# Ube2c Ubiquitin-conjugating enzyme E2 C, Mus musculus [Q9D1C1]

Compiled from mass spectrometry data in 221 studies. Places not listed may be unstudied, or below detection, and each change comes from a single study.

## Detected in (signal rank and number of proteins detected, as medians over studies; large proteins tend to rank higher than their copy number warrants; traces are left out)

neural stem cells — no. 570 of 6000 (2 studies, 400 to 730)
pluripotent stem cells — no. 920 of 7000 (1 study)
E0771 cells — no. 900 of 6000 (1 study)
pancreatic epithelial cells — no. 960 of 5400 (1 study)
CT26 cells — no. 600 of 2100 (1 study)
mini-oocytes — no. 1000 of 6000 (1 study)
neuroblastoma tumor — no. 1200 of 8200 (2 studies, 1000 to 1400)
Hoxb8 progenitor cells — no. 940 of 4800 (1 study)
Hepa 1-6 cells — no. 1100 of 6100 (2 studies, 660 to 1500)
BV-2 cells — no. 1100 of 6200 (3 studies, 620 to 3400)
bone marrow — no. 1100 of 6200 (3 studies, 1100 to 1600)
small cell lung cancer cells — no. 1100 of 5700 (1 study)
spleen — no. 1300 of 8100 (7 studies, 740 to 3300)
femur — no. 1100 of 6200 (1 study)
Pfa1 cells — no. 940 of 4100 (1 study)
embryonic stem cells — no. 1000 of 4900 (26 studies, middle half 710 to 1600)
CLU177 cells — no. 950 of 4100 (1 study)
embryo — no. 1100 of 5700 (1 study)
pancreatic cancer organoids — no. 1100 of 5100 (1 study)
MutuDC cells — no. 1200 of 6400 (1 study)
mammary tumor cells — no. 820 of 2700 (1 study)
pelvis — no. 1200 of 6100 (1 study)
lung adenocarcinoma cells — no. 1200 of 5500 (1 study)
neocortex — no. 1200 of 5100 (1 study)
retinal progenitor cells — no. 1100 of 4700 (1 study)
Ba/F3 cells — no. 1200 of 4900 (3 studies, 820 to 1700)
kidney medullary cells — no. 1100 of 4200 (1 study)
RIL-175 cells — no. 750 of 1900 (1 study)
neural progenitor cells — no. 1200 of 4600 (2 studies, 870 to 1500)
head — no. 1300 of 5800 (1 study)
Pfa1 embryonic fibroblasts — no. 760 of 1900 (1 study)
immortalized macrophages — no. 1200 of 4900 (1 study)
blood progenitor cells — no. 1700 of 8300 (1 study)
primary myoblasts — no. 1400 of 6000 (1 study)
CD8+ T cells — no. 1500 of 6100 (8 studies, middle half 1200 to 2000)
forearm bone — no. 1600 of 6400 (1 study)
NIH-3T3 cells — no. 1500 of 5800 (4 studies, 1100 to 1900)
cytotoxic T cells — no. 1700 of 6600 (5 studies, 1000 to 2800)
somites — no. 1800 of 7500 (1 study)
Neuro-2a cells — no. 1800 of 6900 (3 studies, 1500 to 2600)
anterior presomitic mesoderm — no. 2000 of 7500 (1 study)
full-grown oocytes — no. 1300 of 3200 (2 studies, 1300 to 1400)
renal proximal tubule cells — no. 1000 of 2000 (1 study)
activated T cells — no. 1100 of 2300 (1 study)
oocytes — no. 1700 of 4700 (2 studies, 1600 to 1700)
mast cells — no. 2000 of 6600 (1 study)
gastruloids — no. 1800 of 5000 (1 study)
embryonic fibroblasts — no. 1900 of 5900 (20 studies, middle half 1500 to 2600)
RAW264.7 cells (Mus musculus with Streptococcus suis) — no. 1300 of 2800 (1 study)
thymus — no. 2200 of 7800 (3 studies, 1200 to 2600)
T-cell blasts — no. 1600 of 4100 (1 study)
posterior presomitic mesoderm — no. 2200 of 7400 (1 study)
morula — no. 1700 of 4300 (2 studies, 980 to 2400)
cardiac outflow tract — no. 2100 of 6200 (1 study)
muscle stem cells — no. 2200 of 6900 (1 study)
T cells — no. 2200 of 6800 (2 studies, 2100 to 2200)
immortalized bone marrow-derived macrophages — no. 1700 of 3900 (4 studies, 1500 to 1800)
hepatoma cells — no. 2500 of 8600 (1 study)
MIN6 cells — no. 2500 of 8300 (1 study)
bone marrow pro/pre-B cells — no. 1800 of 4200 (1 study)
iKras PDAC cells — no. 2000 of 5100 (1 study)
reticulocytes — no. 1300 of 2000 (1 study)
MII oocytes — no. 1400 of 2300 (1 study)
oocytes and preimplantation embryos — no. 1500 of 2600 (1 study)
ovary — no. 2700 of 7900 (1 study)
8-cell embryo — no. 1900 of 3900 (2 studies, 850 to 3000)
Th2 cells — no. 2600 of 7200 (2 studies, 760 to 4500)
muscle satellite cells — no. 1600 of 2700 (1 study)
CD4+ T cells — no. 2400 of 6100 (5 studies, 1200 to 3400)
MPC3 cells — no. 1600 of 2500 (1 study)
intestinal organoids — no. 2300 of 5300 (2 studies, 2100 to 2500)
fibroblasts — no. 2200 of 4800 (1 study)
preCFU-E bone marrow progenitors — no. 2100 of 4400 (1 study)
calvaria — no. 2200 of 4600 (1 study)
GT1-7 cells — no. 2000 of 3700 (1 study)
jejunum — no. 2800 of 6700 (2 studies, 1200 to 4400)
B16-F10 cells — no. 2900 of 7400 (1 study)
intestinal epithelial cells — no. 3000 of 7300 (1 study)
macrophages — no. 2600 of 5500 (2 studies, 2300 to 2900)
AML cells — no. 2800 of 5600 (1 study)
spermatogonia — no. 2900 of 5900 (2 studies, 2500 to 3300)
embryo head — no. 3300 of 7400 (1 study)
bone marrow monocytes — no. 2500 of 4200 (1 study)
BMA3.1A7 cells — no. 3000 of 5500 (1 study)
blastocyst — no. 2900 of 5100 (2 studies, 1900 to 3800)
spinal cord neural stem cells — no. 3000 of 5400 (1 study)
ML-1 cells — no. 3400 of 7000 (1 study)
colon (Mus musculus with Citrobacter rodentium) — no. 2800 of 4700 (1 study)
Hoxb8-derived macrophages — no. 3000 of 5100 (2 studies, 2800 to 3100)
MH22a cells — no. 3300 of 6300 (1 study)
mIMCD-3 cells — no. 3000 of 5100 (2 studies, 2700 to 3200)
leukemia stem cells — no. 3300 of 6100 (2 studies, 1900 to 4600)
colon — no. 4100 of 9400 (2 studies, 2800 to 5500)
Th17 cells — no. 3300 of 6000 (1 study)
lymph node T cells — no. 3600 of 7000 (1 study)
J774A.1 cells — no. 3300 of 5900 (1 study)
NSC-34 cells — no. 3400 of 6300 (1 study)
intestine — no. 3800 of 7800 (2 studies, 3500 to 4200)
γδT17 cells — no. 3400 of 6100 (1 study)
bone marrow-derived macrophages — no. 3600 of 6300 (5 studies, 1600 to 5200)
pancreatic cancer cells — no. 4000 of 7100 (1 study)
hematopoietic progenitor cells — no. 3800 of 6600 (1 study)
B cells — no. 4100 of 7500 (1 study)
liver — no. 3800 of 6400 (4 studies, 1700 to 6100)
activated splenocytes — no. 3400 of 5000 (1 study)
large intestine — no. 4100 of 7300 (1 study)
spermatocytes — no. 4100 of 7000 (1 study)
C2C12 myotubes — no. 3600 of 5300 (2 studies, 2400 to 4700)
bone marrow inflammatory monocytes — no. 4000 of 6700 (1 study)
spinal cord stem cell cultures — no. 4300 of 7700 (1 study)
IMG microglial cells — no. 4500 of 8100 (1 study)
colon epithelial cells — no. 4200 of 6800 (3 studies, 710 to 4600)
N9 microglia — no. 4000 of 6300 (1 study)
CGR8 cells — no. 3900 of 6000 (1 study)
LM3 cells — no. 3900 of 5800 (1 study)
testis — no. 5800 of 8600 (1 study)

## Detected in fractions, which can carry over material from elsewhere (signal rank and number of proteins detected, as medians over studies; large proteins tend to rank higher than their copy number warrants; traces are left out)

brain endothelial cells, extracellular vesicles — no. 1000 of 4900 (1 study)
stem cells, chromatin — no. 1000 of 4300 (1 study)
embryonic stem cells, chromatin — no. 960 of 3500 (1 study)
bone marrow, cytoplasm — no. 1600 of 7300 (1 study)

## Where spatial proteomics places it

cytosol — E14TG2a cells

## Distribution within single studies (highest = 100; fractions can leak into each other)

thymus 100
morula 100, 8-cell embryo 73, blastocyst 64, late 2-cell embryo 49, down to late 1-cell embryo 23
BV-2 cells 100
bone marrow 100, spleen 100, small intestine 30, large intestine 19, down to stomach 15
fractions of neural stem cells: cytosol 100, whole 62, nucleus 13
fractions of 4T1 cells: blebbisomes 100, small extracellular vesicles 31, motile vesicles 23, large extracellular vesicles 21

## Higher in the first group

8-cell embryo vs 4-cell embryo, in mouse oocytes and preimplantation embryos: 1.7x (n=3)
anti-CD40 (40 h) vs naive, in B cells purified from lymph nodes of adult C57BL/6 mice: quantified only in CD40 (n=3)
anti-CD40 + IL-4 (40 h) vs naive, in B cells purified from lymph nodes of adult C57BL/6 mice: quantified only in CD40 + IL-4 (n=3)
anti-IgM (40 h) vs naive, in B cells purified from lymph nodes of adult C57BL/6 mice: quantified only in IgM (n=3)
anti-IgM + anti-CD40 (40 h) vs naive, in B cells purified from lymph nodes of adult C57BL/6 mice: quantified only in IgM + CD40 (n=3); this study has 2 more such comparisons
blastocyst vs full-grown oocyte, in blastocysts from C57BL/6J female x PWK/PhJ male mice, cultured in vitro from 8-cell embryos vs full-grown oocytes of C57BL/6J female mice: 1.8x (n=2)
leukemia with heterozygous mutant IL7R vs control pro/pre-B cells, in sorted CD45-intermediate B220-intermediate IgM-negative pro- and pre-B cell precursors from bone marrow of mice: 1.7x (n=3)
T-cadherin siRNA vs control siRNA, in C2C12 mouse myotubes: 1.6x (n=4)
G2 and M phase vs late G1 phase, in activated OT-1 CD8 T cells expanded in culture from mouse lymph nodes, fixed and sorted by cell cycle phase: 1.7x (n=3)
CD3/CD28 stimulation for 48 h vs not stimulated, Foxk1 knockout, in CD8+ T cells from wild-type mice: quantified only in KO 48 h (n=4)
Yamanaka factor induction (i4F-NES) vs control, in cortex of E15.5 mouse embryos: 2x (n=4)
24 h of epiblast-like cell induction vs untreated, in mouse embryonic stem cells (E14TG2a) differentiated towards epiblast-like cells: 2x (n=4)
2iL to serum/LIF for 1 day vs 2iL, in mouse E14Tg2a embryonic stem cells: 1.9x (n=3)
epiblast-like cells (48 h differentiation) vs naive embryonic stem cells, both wild type, in epiblast-like cells differentiated for 48 h from mouse J1 embryonic stem cells vs naive mouse J1 embryonic stem cells cultured in 2i/LIF: 2.1x (n=3)
48 h vs 0 h, in mouse embryonic stem cell-derived gastruloids: 2.7x (n=3)
72 h vs 0 h, in mouse embryonic stem cell-derived gastruloids: 1.6x (n=3)
120 h vs 0 h, in mouse embryonic stem cell-derived gastruloids: 1.6x (n=3)
Kras G12D induction (doxycycline 24 h) vs uninduced, in organic phase (non-RNA-bound) protein fraction (OOPS) of mouse iKras pancreatic ductal adenocarcinoma cells: 3.6x (n=8)
Kras G12D induction (doxycycline 24 h) vs uninduced, in mouse iKras pancreatic ductal adenocarcinoma cells: 2.9x (n=2)
extracellular lipid IVa vs extracellular Kdo2-lipid A (1 ng/mL, 24 h), in immortalized bone-marrow-derived macrophages from mice: 1.8x (n=3)
LPS (6 h) vs untreated, in immortalized mouse macrophages (wild type): 1.6x (n=3)
LPS (6 h) vs untreated, in MARCKS knockout cells, in immortalized mouse macrophages with CRISPR MARCKS knockout: 2.1x (n=3)
LPS (24 h) vs untreated, in MARCKS knockout cells, in immortalized mouse macrophages with CRISPR MARCKS knockout: 1.7x (n=3)
wild-type Citrobacter rodentium infection vs uninfected, in intestinal epithelial cells isolated from the colon of mice: 3.1x (n=2)
4 weeks vs 1 week of age, in kidney of C57BL/6J mice: 4.2x (n=10)
ethanol vs untreated, in wild-type cells, in mouse kidney medullary (KM) cells: 2.2x (n=3)
ethanol vs untreated, in Bbs4 knockout cells, in mouse kidney medullary (KM) cells: 2x (n=3)
late 2-cell embryo vs late 1-cell embryo, in mouse oocytes and preimplantation embryos: 2.1x (n=3)
low arginine vs normal arginine medium, both with GCN2iB, in mouse MBEC4 brain microvascular endothelial cells: 1.6x (n=3)
tirapazamine-resistant subline (kept in 5 µM tirapazamine) vs parental line, in mouse MH22a hepatoma cells: 1.4x (n=3)
Mettl9 knockout vs wild type, in neural stem cells differentiated in culture from mouse E14 embryonic stem cells: 1.6x (n=3)
Erk1 R84S vs wild-type Erk1, day 3, in NIH3T3 mouse fibroblast stable clones expressing human Erk1: 1.9x (n=3)
postnatal day 5 vs day 2, in oocytes isolated from mouse ovaries: 1.6x (n=6)
Psmb7 knockout vs ROSA control knockout, both stimulated with LPS, in RAW264.7-Dox-Cas9 mouse macrophage cells with Cas9 induced by doxycycline: 1.8x (n=3)
early pachytene vs zygotene spermatocytes, in sorted male germ cells from mouse testis: 1.7x (n=3)
activated (CD11a-positive) vs control (CD11a-negative) CD4+ T cells, in wild-type mice, in flow-sorted splenic CD4+ T cells from Plasmodium chabaudi-infected mice at day 6 of infection: quantified only in WT activated (n=3)

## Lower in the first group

Myc knockout vs control, in splenic follicular B cells from mice, sorted and activated in culture with anti-IgM and IL-4 for 24 h: quantified only in Control (n=3)
rapamycin vs no rapamycin, both with anti-IgM + anti-CD40 + IL-4, in primary B cells from mouse lymph nodes, activated in culture: quantified only in IgM+CD40+IL-4 (n=3)
TLR9 ligand added vs none, in wild-type B cells stimulated with anti-IgM and anti-CD40, in splenic CD23+ B cells from mice, purified and stimulated in vitro: 1.9x (n=4)
TLR9 ligand added vs none, in Rock1 knockout B cells stimulated with anti-IgM and anti-CD40, in splenic CD23+ B cells from mice, purified and stimulated in vitro: 2x (n=4)
quizartinib (24 h) vs untreated, in mouse Ba/F3 cells expressing FLT3-ITD with the insertion in the juxtamembrane domain: 3x (n=4)
quizartinib (24 h) vs untreated, in mouse Ba/F3 cells expressing FLT3-ITD with the insertion in the tyrosine kinase domain: 2.5x (n=4)
Zbed6 knockout vs wild type, in C2C12 mouse myoblast cells: 2.1x
24 h starvation vs untreated, in cultured Kras-driven mouse cancer cells (PMXS vector control line): 1.5x (n=3)
ZNG1 mutant vs wild type, both with Beng50, in cultured mouse cells with mutant ZNG1 vs cultured mouse cells with wild-type ZNG1: quantified only in WT Beng50 (n=4)
cycloheximide vs none, during 4.5 h anti-CD3 restimulation, Usp30 knockout, in in vitro activated cytotoxic T lymphocytes from mouse, maintained in IL-2: 1.8x (n=4)
200 nM halofuginone (5 h) vs untreated, in eIF2α A/A cells, in mouse embryonic fibroblasts with non-phosphorylatable eIF2α (S51A, A/A): 1.4x (n=2)
CHIR99021 only (PD0325901 withdrawn) for 3 days vs 2iL, in mouse E14Tg2a embryonic stem cells: 4.1x (n=3)
hypoxia (2% O2, 48 h) vs normoxia (20% O2), in mouse E14 embryonic stem cells cultured without feeders: 1.5x (n=2)
hypoxia (2% O2, 7 days) vs normoxia (20% O2), in mouse E14 embryonic stem cells cultured without feeders: 1.9x (n=2)
mTOR inhibitor (6 h) vs untreated, in mouse E14 embryonic stem cells: 2x (n=3)
mTOR inhibitor (12 h) vs untreated, in mouse E14 embryonic stem cells: 2.1x (n=3)
mTOR inhibitor (24 h) vs untreated, in mouse E14 embryonic stem cells: 2.1x (n=3)
mTOR inhibitor (48 h) vs untreated, in mouse E14 embryonic stem cells: 2.2x (n=3)
Elp3 knockout vs control, both DMSO, in mouse EPP2 pancreatic cancer cells with doxycycline-induced Cas9: 1.7x (n=5)
Ctu1 knockout vs control, both with 50 nM rapamycin, in mouse EPP2 pancreatic cancer cells with doxycycline-induced Cas9: 2.9x (n=5)
Elp3 knockout vs control, both with 50 nM rapamycin, in mouse EPP2 pancreatic cancer cells with doxycycline-induced Cas9: 3.3x (n=5)
50 nM rapamycin (40 h) vs DMSO in Ctu1 knockout cells, in mouse EPP2 pancreatic cancer cells with doxycycline-induced Cas9: 2.5x (n=5)
50 nM rapamycin (40 h) vs DMSO in Elp3 knockout cells, in mouse EPP2 pancreatic cancer cells with doxycycline-induced Cas9: 2.3x (n=5)
hypoxia (10% O2) 24 h vs normoxia, in mouse HL-1 cardiomyocyte cells: 3.3x (n=3)
hypoxia (10% O2) 48 h vs normoxia, in mouse HL-1 cardiomyocyte cells: 12x (n=3)
day 4 neutrophils vs day 0 progenitors, control cells, in neutrophils differentiated from mouse Hoxb8 cells for 4 days vs mouse Hoxb8 cell-derived progenitors, before differentiation: 5x (n=3)
differentiated enterocyte-like state (Wnt inhibition with IWP-2) vs crypt-like state (Wnt stimulation with CHIR99021), in mini-gut organoids grown from mouse Lgr5+ intestinal stem cells in Matrigel: 13x (n=3)
differentiated (Wnt inhibition, IWP-2) vs crypt-like (Wnt stimulation, CHIR99021), in mini-gut organoids grown in Matrigel from mouse Lgr5+ intestinal stem cells: 13x (n=3)
Mycobacterium tuberculosis infection (MOI 5, 24 h) vs uninfected, in J774.2 mouse macrophage cells: 2.7x (n=3)
Foxn1 overexpression vs GFP control, both in normoxia, in cultured mouse keratinocytes co-cultured with dermal fibroblasts: 1.9x
4 weeks vs 1 week of age, in liver of C57BL/6J mice: quantified only in 1 week (n=10)
Neisseria OMVs (50 µg/mL, 24 h) vs PBS, in mouse macrophages in culture: 9.1x (n=3)
LPS (100 ng/ml, 24 h) vs untrained, in macrophages differentiated in culture from mouse Hoxb8 progenitors with M-CSF: quantified only in untrained (n=4)
poly(I:C) (10 µg/ml, 24 h) vs untrained, in macrophages differentiated in culture from mouse Hoxb8 progenitors with M-CSF: quantified only in untrained (n=4)
osmotic stress (sucrose 450 mosm/L, 24 h) vs control medium, both Bpgm knockdown, in mouse embryonic fibroblast (MEF) cells: 1.9x (n=5)
CpG vs mock, in MutuDC dendritic cell line from mouse: 2.9x (n=3)
bafilomycin A1 vs mock, in MutuDC dendritic cell line from mouse: 1.8x (n=3)
E15.5 vs E14, in neocortex lysate of CD-1 mice: 3x (n=3)
day 3 vs day 1 after plating, wild-type Erk1, in NIH3T3 mouse fibroblast stable clones expressing human Erk1: 4.4x (n=3)
day 3 vs day 1 after plating, Erk1 R84S, in NIH3T3 mouse fibroblast stable clones expressing human Erk1: 2.4x (n=3)
day 3 vs day 1 after plating, Erk1 R84H, in NIH3T3 mouse fibroblast stable clones expressing human Erk1: 2.4x (n=3)
postnatal day 15 vs day 10, in oocytes isolated from mouse ovaries: 2.6x (n=6)
LPS vs untreated, in ROSA control knockout cells, in RAW264.7-Dox-Cas9 mouse macrophage cells with Cas9 induced by doxycycline: 2.8x (n=3)
Maea conditional knockout vs wild type, in sorted blood reticulocytes of mice: 1.4x (n=3)
zygotene vs leptotene spermatocytes, in sorted male germ cells from mouse testis: 2.3x (n=3)
4 weeks vs 1 week of age, in spleen of C57BL/6J mice: 2.8x (n=10)
8 weeks vs 4 weeks of age, in spleen of C57BL/6J mice: 3.1x (n=10)

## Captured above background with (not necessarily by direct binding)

hydroxylamine-treated vs no-hydroxylamine control, untreated cells, in acyl-biotin exchange pull-downs from immortalized mouse bone marrow-derived macrophages: 6.7x (n=3)
hydroxylamine-treated vs no-hydroxylamine control, LPS-stimulated cells, in acyl-biotin exchange pull-downs from immortalized mouse bone marrow-derived macrophages: 6.4x (n=3)

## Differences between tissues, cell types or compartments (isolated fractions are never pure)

BFP-positive vs reporter-negative cells, in FACS-sorted cells from mouse embryonic stem cell-derived gastruloids: 1.7x higher (n=3)
nucleus vs whole cell input, in mouse neural stem cells: 4.8x lower (n=4)
nucleus vs cytosol, in mouse neural stem cells: 7.8x lower (n=4)
preCFU-E vs preMegE, both wild type, in Mus musculus: 6x higher (n=3)
epithelial cell-enriched fraction vs whole jejunum tissue, in Mus musculus: 4.8x lower (n=9)
exosomes vs parental cell lysate, in Mus musculus T-cell blasts: 2x lower (n=3)
exosomes vs parental cell lysate, in Mus musculus T-cell blasts: 9.3x lower (n=3)
thymus vs spleen, in Mus musculus: quantified only in thymus (n=3)

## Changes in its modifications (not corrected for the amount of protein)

S3 phosphorylation (Q9D1C1): etoposide (0.5 µM, 4 h) vs untreated, in mouse embryonic stem cells grown in SILAC medium: 8x higher (n=2)